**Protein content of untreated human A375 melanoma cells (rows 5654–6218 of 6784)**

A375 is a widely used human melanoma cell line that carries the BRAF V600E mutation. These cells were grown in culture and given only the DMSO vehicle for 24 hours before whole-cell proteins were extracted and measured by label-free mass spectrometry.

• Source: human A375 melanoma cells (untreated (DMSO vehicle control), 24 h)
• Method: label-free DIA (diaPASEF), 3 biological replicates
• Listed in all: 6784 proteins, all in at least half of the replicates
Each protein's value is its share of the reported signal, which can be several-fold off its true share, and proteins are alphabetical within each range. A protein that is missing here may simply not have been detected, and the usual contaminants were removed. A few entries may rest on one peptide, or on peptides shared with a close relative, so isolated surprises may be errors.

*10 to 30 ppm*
gene_name	protein
AAR2	Protein AAR2 homolog
ABCC1	Multidrug resistance-associated protein 1
ABCD1	ATP-binding cassette sub-family D member 1
ABHD17B	Alpha/beta hydrolase domain-containing protein 17B
ABHD6	Monoacylglycerol lipase ABHD6
ACTR5	Actin-related protein 5
ACTR6	Actin-related protein 6
ALG9	Alpha-1,2-mannosyltransferase ALG9
ANKRD40	Ankyrin repeat domain-containing protein 40
AP4E1	AP-4 complex subunit epsilon-1
ARHGEF40	Rho guanine nucleotide exchange factor 40
ARIH2	E3 ubiquitin-protein ligase ARIH2
ARL13B	ADP-ribosylation factor-like protein 13B
ASAP1	Arf-GAP with SH3 domain, ANK repeat and PH domain-containing protein 1
ATP5IF1	ATPase inhibitor, mitochondrial
ATP6V1G2	V-type proton ATPase subunit G 2
BCOR	BCL-6 corepressor
CARNMT1	Carnosine N-methyltransferase
CD99L2	CD99 antigen-like protein 2
CDC42SE2	CDC42 small effector protein 2
CDK5RAP2	CDK5 regulatory subunit-associated protein 2
CDR2	Cerebellar degeneration-related protein 2
CLDND1	Claudin domain-containing protein 1
CLK1	Dual specificity protein kinase CLK1
CNNM3	Metal transporter CNNM3
CNOT11	CCR4-NOT transcription complex subunit 11
CRAT	Carnitine O-acetyltransferase
D2HGDH	D-2-hydroxyglutarate dehydrogenase, mitochondrial
DCP1B	mRNA-decapping enzyme 1B
DDI1	Protein DDI1 homolog 1
DGKA	Diacylglycerol kinase alpha
DHX34	Probable ATP-dependent RNA helicase DHX34
DICER1	Endoribonuclease Dicer
DNAJB6	DnaJ homolog subfamily B member 6
DNM3	Dynamin-3
DPP8	Dipeptidyl peptidase 8
DPYD	Dihydropyrimidine dehydrogenase [NADP(+)]
DROSHA	Ribonuclease 3
DUSP11	RNA/RNP complex-1-interacting phosphatase
ECI2	Enoyl-CoA delta isomerase 2
EFNB2	Ephrin-B2
ELP4	Elongator complex protein 4
EMILIN1	EMILIN-1
EP300	Histone acetyltransferase p300
EPC2	Enhancer of polycomb homolog 2
ERBB2	Receptor tyrosine-protein kinase erbB-2
ERO1B	ERO1-like protein beta
EXOG	Nuclease EXOG, mitochondrial
FAM111B	Serine protease FAM111B
FAM118B	Protein FAM118B
FBXO30	F-box only protein 30
GGCX	Vitamin K-dependent gamma-carboxylase
GGNBP2	Gametogenetin-binding protein 2
GNPTAB	N-acetylglucosamine-1-phosphotransferase subunits alpha/beta
HCFC2	Host cell factor 2
HDAC7	Histone deacetylase 7
IDH3G	Isocitrate dehydrogenase [NAD] subunit gamma, mitochondrial
IFT20	Intraflagellar transport protein 20 homolog
IGSF3	Immunoglobulin superfamily member 3
IRF2	Interferon regulatory factor 2
IRS1	Insulin receptor substrate 1
ITGB3BP	Centromere protein R
JAM3	Junctional adhesion molecule C
JMJD7	Bifunctional peptidase and (3S)-lysyl hydroxylase JMJD7
KCMF1	E3 ubiquitin-protein ligase KCMF1
KLF3	Krueppel-like factor 3
LARP1B	La-related protein 1B
LGMN	Legumain
LIX1L	LIX1-like protein
LMTK2	Serine/threonine-protein kinase LMTK2
MAGI1	Membrane-associated guanylate kinase, WW and PDZ domain-containing protein 1
MAP3K20	Mitogen-activated protein kinase kinase kinase 20
MAPKAP1	Target of rapamycin complex 2 subunit MAPKAP1
MAPKAPK2	MAP kinase-activated protein kinase 2
MBLAC2	Acyl-coenzyme A thioesterase MBLAC2
MCCC1	Methylcrotonoyl-CoA carboxylase subunit alpha, mitochondrial
MCM10	Protein MCM10 homolog
MEAK7	MTOR-associated protein MEAK7
MED13	Mediator of RNA polymerase II transcription subunit 13
MET	Hepatocyte growth factor receptor
MGME1	Mitochondrial genome maintenance exonuclease 1
MLLT10	Protein AF-10
MON1A	Vacuolar fusion protein MON1 homolog A
MPDZ	Multiple PDZ domain protein
MRPL51	Large ribosomal subunit protein mL51
NCAPH2	Condensin-2 complex subunit H2
NCK2	Cytoplasmic protein NCK2
NCR3LG1	Natural cytotoxicity triggering receptor 3 ligand 1
NDRG2	Protein NDRG2
NDUFB6	NADH dehydrogenase [ubiquinone] 1 beta subcomplex subunit 6
NECTIN3	Nectin-3
NF2	Merlin
NIF3L1	NIF3-like protein 1
NISCH	Nischarin
NKX2-4	Homeobox protein Nkx-2.4
NUBP1	Cytosolic Fe-S cluster assembly factor NUBP1
NUDT15	Nucleotide triphosphate diphosphatase NUDT15
OARD1	ADP-ribose glycohydrolase OARD1
OMA1	Metalloendopeptidase OMA1, mitochondrial
ORC1	Origin recognition complex subunit 1
OTUD3	OTU domain-containing protein 3
P3H2	Prolyl 3-hydroxylase 2
PARD6B	Partitioning defective 6 homolog beta
PARS2	Probable proline--tRNA ligase, mitochondrial
PBX3	Pre-B-cell leukemia transcription factor 3
PCNX3	Pecanex-like protein 3
PIAS2	E3 SUMO-protein ligase PIAS2
PIGG	GPI ethanolamine phosphate transferase 2, catalytic subunit
PIK3CA	Phosphatidylinositol 4,5-bisphosphate 3-kinase catalytic subunit alpha isoform
PIP4P1	Type 1 phosphatidylinositol 4,5-bisphosphate 4-phosphatase
PLAAT3	Phospholipase A and acyltransferase 3
PLBD2	Putative phospholipase B-like 2
PLEKHA4	Pleckstrin homology domain-containing family A member 4
PLTP	Phospholipid transfer protein
PMAIP1	Phorbol-12-myristate-13-acetate-induced protein 1
PPP4R3B	Serine/threonine-protein phosphatase 4 regulatory subunit 3B
PRCP	Lysosomal Pro-X carboxypeptidase
PRKAA2	5'-AMP-activated protein kinase catalytic subunit alpha-2
PROSER1	Proline and serine-rich protein 1
PTAR1	Protein prenyltransferase alpha subunit repeat-containing protein 1
PTPN18	Tyrosine-protein phosphatase non-receptor type 18
PTPRD	Receptor-type tyrosine-protein phosphatase delta
PUS7L	Pseudouridylate synthase PUS7L
PWWP2A	PWWP domain-containing protein 2A
QNG1	Queuosine 5'-phosphate N-glycosylase/hydrolase
RBL1	Retinoblastoma-like protein 1
RINT1	RAD50-interacting protein 1
RLIM	E3 ubiquitin-protein ligase RLIM
RUFY3	Protein RUFY3
RUNDC1	RUN domain-containing protein 1
SCYL3	Protein-associating with the carboxyl-terminal domain of ezrin
SECISBP2	Selenocysteine insertion sequence-binding protein 2
SEPTIN10	Septin-10
SHB	SH2 domain-containing adapter protein B
SIK3	Serine/threonine-protein kinase SIK3
SIN3B	Paired amphipathic helix protein Sin3b
SLAIN1	SLAIN motif-containing protein 1
SLC25A25	Mitochondrial adenyl nucleotide antiporter SLC25A25
SNX18	Sorting nexin-18
SNX8	Sorting nexin-8
SOS1	Son of sevenless homolog 1
SPPL2B	Signal peptide peptidase-like 2B
STAT5B	Signal transducer and activator of transcription 5B
STAT6	Signal transducer and activator of transcription 6
STK39	STE20/SPS1-related proline-alanine-rich protein kinase
STRIP1	Striatin-interacting protein 1
TAF1B	TATA box-binding protein-associated factor RNA polymerase I subunit B
TAMM41	Phosphatidate cytidylyltransferase, mitochondrial
TCF25	Ribosome quality control complex subunit TCF25
TCTN3	Tectonic-3
TEPSIN	AP-4 complex accessory subunit Tepsin
TLE4	Transducin-like enhancer protein 4
TOP3B	DNA topoisomerase 3-beta-1
TPGS1	Tubulin polyglutamylase complex subunit 1
TRADD	Tumor necrosis factor receptor type 1-associated DEATH domain protein
TUT1	Speckle targeted PIP5K1A-regulated poly(A) polymerase
UEVLD	Ubiquitin-conjugating enzyme E2 variant 3
ULK1	Serine/threonine-protein kinase ULK1
URGCP	Up-regulator of cell proliferation
VPS18	Vacuolar protein sorting-associated protein 18 homolog
WDR45	WD repeat domain phosphoinositide-interacting protein 4
ZBTB10	Zinc finger and BTB domain-containing protein 10
ZC4H2	Zinc finger C4H2 domain-containing protein
ZHX1	Zinc fingers and homeoboxes protein 1
ZMAT3	Zinc finger matrin-type protein 3
ZNF444	Zinc finger protein 444
ZNF516	Zinc finger protein 516

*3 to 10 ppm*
gene_name	description
ABCB7	Iron-sulfur clusters transporter ABCB7, mitochondrial
ACP6	Lysophosphatidic acid phosphatase type 6
ADA	Adenosine deaminase
AEBP2	Zinc finger protein AEBP2
AIRIM	AFG2-interacting ribosome maturation factor
ALKBH1	Nucleic acid dioxygenase ALKBH1
AMBRA1	Activating molecule in BECN1-regulated autophagy protein 1
ANKRD46	Ankyrin repeat domain-containing protein 46
ANKRD49	Ankyrin repeat domain-containing protein 49
ANKRD54	Ankyrin repeat domain-containing protein 54
AP5B1	AP-5 complex subunit beta-1
APOBEC3G	DNA dC->dU-editing enzyme APOBEC-3G
ARFRP1	ADP-ribosylation factor-related protein 1
ARHGAP10	Rho GTPase-activating protein 10
ARHGAP19	Rho GTPase-activating protein 19
ARHGAP5	Rho GTPase-activating protein 5
ARHGEF10	Rho guanine nucleotide exchange factor 10
ARHGEF9	Rho guanine nucleotide exchange factor 9
ARMCX3	Armadillo repeat-containing X-linked protein 3
ARNT	Aryl hydrocarbon receptor nuclear translocator
ASF1A	Histone chaperone ASF1A
ATG16L1	Autophagy-related protein 16-1
ATP11C	Phospholipid-transporting ATPase IG
ATP13A3	Polyamine-transporting ATPase 13A3
ATP6V0C	V-type proton ATPase 16 kDa proteolipid subunit c
ATRIP	ATR-interacting protein
BCAP29	B-cell receptor-associated protein 29
BCAS3	BCAS3 microtubule associated cell migration factor
BCKDHB	2-oxoisovalerate dehydrogenase subunit beta, mitochondrial
BCL2L12	Bcl-2-like protein 12
BDH2	Dehydrogenase/reductase SDR family member 6
BICD1	Protein bicaudal D homolog 1
BIRC5	Baculoviral IAP repeat-containing protein 5
BLTP2	Bridge-like lipid transfer protein family member 2
BMP2K	BMP-2-inducible protein kinase
BNC2	Zinc finger protein basonuclin-2
BNIP3	BCL2/adenovirus E1B 19 kDa protein-interacting protein 3
BRCA1	Breast cancer type 1 susceptibility protein
BRMS1L	Breast cancer metastasis-suppressor 1-like protein
C15orf39	Uncharacterized protein C15orf39
C2orf76	UPF0538 protein C2orf76
C9orf72	Guanine nucleotide exchange factor C9orf72
CAMKMT	Calmodulin-lysine N-methyltransferase
CAPN15	Calpain-15
CCDC77	Coiled-coil domain-containing protein 77
CCNDBP1	Cyclin-D1-binding protein 1
CCSER2	Serine-rich coiled-coil domain-containing protein 2
CD151	CD151 antigen
CD96	T-cell surface protein tactile
CDKN1B	Cyclin-dependent kinase inhibitor 1B
CDS2	Phosphatidate cytidylyltransferase 2
CEND1	Cell cycle exit and neuronal differentiation protein 1
CEP192	Centrosomal protein of 192 kDa
CHML	Rab proteins geranylgeranyltransferase component A 2
CISD1	CDGSH iron-sulfur domain-containing protein 1
CLMN	Calmin
CLN6	Ceroid-lipofuscinosis neuronal protein 6
CNNM2	Metal transporter CNNM2
CNOT7	CCR4-NOT transcription complex subunit 7
CNTN1	Contactin-1
COBL	Protein cordon-bleu
COBLL1	Cordon-bleu protein-like 1
COMT	Catechol O-methyltransferase
COQ6	Ubiquinone biosynthesis monooxygenase COQ6, mitochondrial
CRTC3	CREB-regulated transcription coactivator 3
CTSH	Pro-cathepsin H
CUL7	Cullin-7
CXADR	Coxsackievirus and adenovirus receptor
CYBA	Cytochrome b-245 light chain
CYTH1	Cytohesin-1
DBNDD1	Dysbindin domain-containing protein 1
DCAF8	DDB1- and CUL4-associated factor 8
DDHD2	Triacylglycerol hydrolase DDHD2
DEPDC7	DEP domain-containing protein 7
DFFB	DNA fragmentation factor subunit beta
DHCR7	7-dehydrocholesterol reductase
DIAPH2	Protein diaphanous homolog 2
DIP2A	Disco-interacting protein 2 homolog A
DIPK2A	Divergent protein kinase domain 2A
DIS3L	DIS3-like exonuclease 1
DISC1	Disrupted in schizophrenia 1 protein
DLG3	Disks large homolog 3
DMAC2L	ATP synthase subunit s, mitochondrial
DNAAF2	Protein kintoun
DNAJB9	DnaJ homolog subfamily B member 9
DOT1L	Histone-lysine N-methyltransferase, H3 lysine-79 specific
DYNC2I2	Cytoplasmic dynein 2 intermediate chain 2
ECT2	Protein ECT2
ELMO2	Engulfment and cell motility protein 2
ELMOD2	ELMO domain-containing protein 2
EPM2AIP1	EPM2A-interacting protein 1
ERG28	Ergosterol biosynthetic protein 28 homolog
ERICH1	Glutamate-rich protein 1
ERMP1	Endoplasmic reticulum metallopeptidase 1
ETFDH	Electron transfer flavoprotein-ubiquinone oxidoreductase, mitochondrial
ETNK1	Ethanolamine kinase 1
ETS1	Protein C-ets-1
F2R	Proteinase-activated receptor 1
FAM161A	Protein FAM161A
FAM169A	Soluble lamin-associated protein of 75 kDa
FAM210A	Protein FAM210A
FAM89A	Protein FAM89A
FAM89B	Leucine repeat adapter protein 25
FANCL	E3 ubiquitin-protein ligase FANCL
FBXL19	F-box/LRR-repeat protein 19
FBXL6	F-box/LRR-repeat protein 6
FBXO11	F-box only protein 11
FBXO3	F-box only protein 3
FBXO5	F-box only protein 5
FHL2	Four and a half LIM domains protein 2
FLAD1	FAD synthase
FLYWCH1	FLYWCH-type zinc finger-containing protein 1
FNTB	Protein farnesyltransferase subunit beta
FOXO3	Forkhead box protein O3
FUCA2	Plasma alpha-L-fucosidase
GALNS	N-acetylgalactosamine-6-sulfatase
GALT	Galactose-1-phosphate uridylyltransferase
GATAD1	GATA zinc finger domain-containing protein 1
GLA	Alpha-galactosidase A
GLCE	D-glucuronyl C5-epimerase
GLI4	Zinc finger protein GLI4
GNB1L	Guanine nucleotide-binding protein subunit beta-like protein 1
GON7	EKC/KEOPS complex subunit GON7
GOSR2	Golgi SNAP receptor complex member 2
GPR180	Integral membrane protein GPR180
GRAMD1B	Protein Aster-B
GTF2H1	General transcription factor IIH subunit 1
GTPBP2	GTP-binding protein 2
GTPBP8	GTP-binding protein 8
HAUS3	HAUS augmin-like complex subunit 3
HAUS5	HAUS augmin-like complex subunit 5
HDAC8	Histone deacetylase 8
HDHD2	Haloacid dehalogenase-like hydrolase domain-containing protein 2
HDHD3	Haloacid dehalogenase-like hydrolase domain-containing protein 3
HELZ	Probable helicase with zinc finger domain
HIRA	Protein HIRA
HLA-H	Putative HLA class I histocompatibility antigen, alpha chain H
HROB	Homologous recombination OB-fold protein
HSPA12A	Heat shock 70 kDa protein 12A
ID3	DNA-binding protein inhibitor ID-3
IFI30	Gamma-interferon-inducible lysosomal thiol reductase
IFIT1	Antiviral innate immune response effector IFIT1
IGFBP4	Insulin-like growth factor-binding protein 4
IGFBP6	Insulin-like growth factor-binding protein 6
IL13RA1	Interleukin-13 receptor subunit alpha-1
ING2	Inhibitor of growth protein 2
ING5	Inhibitor of growth protein 5
INTS10	Integrator complex subunit 10
INTS8	Integrator complex subunit 8
IPO13	Importin-13
ITGB4	Integrin beta-4
JADE2	E3 ubiquitin-protein ligase Jade-2
JAGN1	Protein jagunal homolog 1
JUP	Junction plakoglobin
KAT2A	Histone acetyltransferase KAT2A
KATNA1	Katanin p60 ATPase-containing subunit A1
KBTBD4	Kelch repeat and BTB domain-containing protein 4
KDM6A	Lysine-specific demethylase 6A
KHNYN	Protein KHNYN
KIF16B	Kinesin-like protein KIF16B
KIF18B	Kinesin-like protein KIF18B
KMT2D	Histone-lysine N-methyltransferase 2D
KPTN	KICSTOR complex protein kaptin
L3MBTL3	Lethal(3)malignant brain tumor-like protein 3
LIFR	Leukemia inhibitory factor receptor
LIN52	Protein lin-52 homolog
LMAN2L	VIP36-like protein
LMBRD1	Lysosomal cobalamin transport escort protein LMBD1
LOXL2	Lysyl oxidase homolog 2
LRCH3	DISP complex protein LRCH3
LRIF1	Ligand-dependent nuclear receptor-interacting factor 1
LRP10	Low-density lipoprotein receptor-related protein 10
LRRC20	Leucine-rich repeat-containing protein 20
LRRC41	Leucine-rich repeat-containing protein 41
LSM11	U7 snRNA-associated Sm-like protein LSm11
LZTS1	Leucine zipper putative tumor suppressor 1
MAN2B2	Epididymis-specific alpha-mannosidase
MAP2K2	Dual specificity mitogen-activated protein kinase kinase 2
MAP3K6	Mitogen-activated protein kinase kinase kinase 6
MAP4K5	Mitogen-activated protein kinase kinase kinase kinase 5
MAPK9	Mitogen-activated protein kinase 9
MARF1	Meiosis regulator and mRNA stability factor 1
MAU2	MAU2 chromatid cohesion factor homolog
MBTPS1	Membrane-bound transcription factor site-1 protease
MCC	Colorectal mutant cancer protein
MDFIC	MyoD family inhibitor domain-containing protein
MDK	Midkine
MED9	Mediator of RNA polymerase II transcription subunit 9
METTL15	12S rRNA N(4)-cytidine methyltransferase METTL15
MEX3A	RNA-binding protein MEX3A
MEX3C	RNA-binding E3 ubiquitin-protein ligase MEX3C
MGAT1	Alpha-1,3-mannosyl-glycoprotein 2-beta-N-acetylglucosaminyltransferase
MGAT4B	Alpha-1,3-mannosyl-glycoprotein 4-beta-N-acetylglucosaminyltransferase B
MGST3	Glutathione S-transferase 3, mitochondrial
MICAL1	[F-actin]-monooxygenase MICAL1
MID1	E3 ubiquitin-protein ligase Midline-1
MIER3	Mesoderm induction early response protein 3
MINDY2	Ubiquitin carboxyl-terminal hydrolase MINDY-2
MINDY3	Ubiquitin carboxyl-terminal hydrolase MINDY-3
MIOS	GATOR2 complex protein MIOS
MPHOSPH9	M-phase phosphoprotein 9
MPI	Mannose-6-phosphate isomerase
MPP1	55 kDa erythrocyte membrane protein
MRPL35	Large ribosomal subunit protein bL35m
MRPL44	Large ribosomal subunit protein mL44
MSRA	Mitochondrial peptide methionine sulfoxide reductase
MT-ND2	NADH-ubiquinone oxidoreductase chain 2
MTA3	Metastasis-associated protein MTA3
MTG2	Mitochondrial ribosome-associated GTPase 2
MTHFR	Methylenetetrahydrofolate reductase (NADPH)
MTIF2	Translation initiation factor IF-2, mitochondrial
MTMR3	Phosphatidylinositol-3,5-bisphosphate 3-phosphatase MTMR3
MTNAP1	Mitochondrial nucleoid-associated protein 1
MTRF1L	Peptide chain release factor 1-like, mitochondrial
MTRR	Methionine synthase reductase
MUS81	Structure-specific endonuclease subunit MUS81
MYO1D	Unconventional myosin-Id
N4BP1	NEDD4-binding protein 1
NAA38	N-alpha-acetyltransferase 38, NatC auxiliary subunit
NAPRT	Nicotinate phosphoribosyltransferase
NAXD	ATP-dependent (S)-NAD(P)H-hydrate dehydratase
NCOA1	Nuclear receptor coactivator 1
NCOA2	Nuclear receptor coactivator 2
NEK6	Serine/threonine-protein kinase Nek6
NETO2	Neuropilin and tolloid-like protein 2
NEURL4	Neuralized-like protein 4
NHSL3	NHS-like protein 3
NLRP2	NACHT, LRR and PYD domains-containing protein 2
NOCT	Nocturnin
NPEPL1	Probable aminopeptidase NPEPL1
NPHP3	Nephrocystin-3
NRP1	Neuropilin-1
NSMAF	Protein FAN
NUDT12	NAD-capped RNA hydrolase NUDT12
NUDT2	Bis(5'-nucleosyl)-tetraphosphatase [asymmetrical]
NUP42	Nucleoporin NUP42
OFD1	Centriole and centriolar satellite protein OFD1
ORC3	Origin recognition complex subunit 3
OSBPL6	Oxysterol-binding protein-related protein 6
OXA1L	Mitochondrial inner membrane protein OXA1L
OXNAD1	Oxidoreductase NAD-binding domain-containing protein 1
OXR1	Oxidation resistance protein 1
PAN3	PAN2-PAN3 deadenylation complex subunit PAN3
PCMTD2	Protein-L-isoaspartate O-methyltransferase domain-containing protein 2
PDXP	Chronophin
PDZD8	PDZ domain-containing protein 8
PEX6	Peroxisomal ATPase PEX6
PFKFB3	6-phosphofructo-2-kinase/fructose-2,6-bisphosphatase 3
PHACTR2	Phosphatase and actin regulator 2
PHAF1	Phagosome assembly factor 1
PHF2	Lysine-specific demethylase PHF2
PHF21A	PHD finger protein 21A
PHF8	Histone lysine demethylase PHF8
PI4KA	Phosphatidylinositol 4-kinase alpha
PIKFYVE	1-phosphatidylinositol 3-phosphate 5-kinase
PIP4P2	Type 2 phosphatidylinositol 4,5-bisphosphate 4-phosphatase
PLA2G15	Lysosomal phospholipase A and acyltransferase
PLD2	Phospholipase D2
PLEKHG4	Puratrophin-1
PLXNA2	Plexin-A2
POLR1H	DNA-directed RNA polymerase I subunit RPA12
POLRMT	DNA-directed RNA polymerase, mitochondrial
POMK	Protein O-mannose kinase
PPP1R12B	Protein phosphatase 1 regulatory subunit 12B
PPP2R5A	Serine/threonine-protein phosphatase 2A 56 kDa regulatory subunit alpha isoform
PPP2R5C	Serine/threonine-protein phosphatase 2A 56 kDa regulatory subunit gamma isoform
PPTC7	Protein phosphatase PTC7 homolog
PREX1	Phosphatidylinositol 3,4,5-trisphosphate-dependent Rac exchanger 1 protein
PRPF39	Pre-mRNA-processing factor 39
PRR11	Proline-rich protein 11
PRSS23	Serine protease 23
PTDSS1	Phosphatidylserine synthase 1
PTOV1	Prostate tumor-overexpressed gene 1 protein
PTPRG	Receptor-type tyrosine-protein phosphatase gamma
QSOX1	Sulfhydryl oxidase 1
R3HDM4	R3H domain-containing protein 4
RAB11FIP2	Rab11 family-interacting protein 2
RAB11FIP5	Rab11 family-interacting protein 5
RAB8B	Ras-related protein Rab-8B
RAD1	Cell cycle checkpoint protein RAD1
RAD54L2	Helicase ARIP4
RADX	RPA-related protein RADX
RALB	Ras-related protein Ral-B
RALGAPA1	Ral GTPase-activating protein subunit alpha-1
RALGPS2	Ras-specific guanine nucleotide-releasing factor RalGPS2
RBMXL1	RNA binding motif protein, X-linked-like-1
RC3H1	Roquin-1
REST	RE1-silencing transcription factor
RFLNB	Refilin-B
RMND1	Required for meiotic nuclear division protein 1 homolog
RPAP2	Putative RNA polymerase II subunit B1 CTD phosphatase RPAP2
RPP40	Ribonuclease P protein subunit p40
RPS6KA5	Ribosomal protein S6 kinase alpha-5
RPS6KC1	Ribosomal protein S6 kinase delta-1
RPUSD3	Mitochondrial mRNA pseudouridine synthase RPUSD3
RUSC2	AP-4 complex accessory subunit RUSC2
RYBP	RING1 and YY1-binding protein
SCAMP2	Secretory carrier-associated membrane protein 2
SCRN2	Secernin-2
SCRN3	Secernin-3
SDR39U1	Epimerase family protein SDR39U1
SELENOM	Selenoprotein M
SENP7	Sentrin-specific protease 7
SEPHS2	Selenide, water dikinase 2
SEPTIN3	Neuronal-specific septin-3
SFR1	Swi5-dependent recombination DNA repair protein 1 homolog
SH3BP4	SH3 domain-binding protein 4
SH3RF1	E3 ubiquitin-protein ligase SH3RF1
SHROOM1	Protein Shroom1
SHROOM3	Protein Shroom3
SIPA1L3	Signal-induced proliferation-associated 1-like protein 3
SIRT5	NAD-dependent protein deacylase sirtuin-5, mitochondrial
SIX1	Homeobox protein SIX1
SKI	Ski oncogene
SLC25A44	Solute carrier family 25 member 44
SLC33A1	Acetyl-coenzyme A transporter 1
SLC35A4	SLC35A4 upstream open reading frame protein
SLC37A4	Glucose-6-phosphate exchanger SLC37A4
SMIM10L1	Small integral membrane protein 10-like protein 1
SMPD1	Sphingomyelin phosphodiesterase
SNX33	Sorting nexin-33
SPG7	Mitochondrial inner membrane m-AAA protease component paraplegin
SPRY1	Protein sprouty homolog 1
SREK1IP1	Protein SREK1IP1
SSH2	Protein phosphatase Slingshot homolog 2
STAT5A	Signal transducer and activator of transcription 5A
STING1	Stimulator of interferon genes protein
STK11IP	Serine/threonine-protein kinase 11-interacting protein
STX1A	Syntaxin-1A
SUFU	Suppressor of fused homolog
SWI5	DNA repair protein SWI5 homolog
SYNJ1	Synaptojanin-1
TAF13	Transcription initiation factor TFIID subunit 13
TAF1A	TATA box-binding protein-associated factor RNA polymerase I subunit A
TAF1C	TATA box-binding protein-associated factor RNA polymerase I subunit C
TAGLN	Transgelin
TBC1D10A	TBC1 domain family member 10A
TBC1D20	TBC1 domain family member 20
TBP	TATA-box-binding protein
TBX3	T-box transcription factor TBX3
TCEANC2	Transcription elongation factor A N-terminal and central domain-containing protein 2
TCHP	Trichoplein keratin filament-binding protein
TEAD4	Transcriptional enhancer factor TEF-3
THAP11	THAP domain-containing protein 11
THNSL1	Threonine synthase-like 1
TLN2	Talin-2
TMEM222	Transmembrane protein 222
TMEM41B	Transmembrane protein 41B
TMEM68	DGAT1/2-independent enzyme synthesizing storage lipids
TMT1B	Thiol S-methyltransferase TMT1B
TNRC6A	Trinucleotide repeat-containing gene 6A protein
TPRG1L	Tumor protein p63-regulated gene 1-like protein
TRAF7	E3 ubiquitin-protein ligase TRAF7
TRAPPC2L	Trafficking protein particle complex subunit 2-like protein
TRAPPC5	Trafficking protein particle complex subunit 5
TRIM21	E3 ubiquitin-protein ligase TRIM21
TRIM3	Tripartite motif-containing protein 3
TRIM4	E3 ubiquitin-protein ligase TRIM4
TRIM41	E3 ubiquitin-protein ligase TRIM41
TRMT13	tRNA:m(4)X modification enzyme TRM13 homolog
TRMT61A	tRNA (adenine(58)-N(1))-methyltransferase catalytic subunit TRMT61A
TRUB2	Pseudouridylate synthase TRUB2, mitochondrial
TSC2	Tuberin
TSEN54	tRNA-splicing endonuclease subunit Sen54
TTF2	Transcription termination factor 2
TTLL4	Tubulin monoglutamylase TTLL4
TUBAL3	Tubulin alpha chain-like 3
TULP3	Tubby-related protein 3
TWNK	Twinkle mtDNA helicase
TYRO3	Tyrosine-protein kinase receptor TYRO3
TYSND1	Peroxisomal leader peptide-processing protease
UBE2E3	Ubiquitin-conjugating enzyme E2 E3
UBE2J1	Ubiquitin-conjugating enzyme E2 J1
UBR2	E3 ubiquitin-protein ligase UBR2
UQCC1	Ubiquinol-cytochrome c reductase complex assembly factor 1
USP20	Ubiquitin carboxyl-terminal hydrolase 20
USP22	Ubiquitin carboxyl-terminal hydrolase 22
USP28	Ubiquitin carboxyl-terminal hydrolase 28
USP4	Ubiquitin carboxyl-terminal hydrolase 4
VAMP4	Vesicle-associated membrane protein 4
VARS2	Valine--tRNA ligase, mitochondrial
VIPAS39	Spermatogenesis-defective protein 39 homolog
VPS13A	Intermembrane lipid transfer protein VPS13A
VPS26C	Vacuolar protein sorting-associated protein 26C
VPS33B	Vacuolar protein sorting-associated protein 33B
WARS2	Tryptophan--tRNA ligase, mitochondrial
WBP1L	WW domain binding protein 1-like
WDR62	WD repeat-containing protein 62
WDR89	WD repeat-containing protein 89
WWP2	NEDD4-like E3 ubiquitin-protein ligase WWP2
ZBTB43	Zinc finger and BTB domain-containing protein 43
ZBTB7A	Zinc finger and BTB domain-containing protein 7A
ZC3H3	Zinc finger CCCH domain-containing protein 3
ZDHHC5	Palmitoyltransferase ZDHHC5
ZFYVE1	Zinc finger FYVE domain-containing protein 1
ZNF280C	Zinc finger protein 280C
ZNF574	Zinc finger protein 574
ZYG11B	Protein zyg-11 homolog B